**Glyceryl glycoside**

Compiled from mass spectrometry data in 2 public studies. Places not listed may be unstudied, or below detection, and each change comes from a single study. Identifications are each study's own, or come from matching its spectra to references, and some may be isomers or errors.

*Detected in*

cultured cells (Beauveria bassiana)	1 study
larva (Duponchelia fovealis)	1 study
larva (Duponchelia fovealis with Beauveria bassiana)	1 study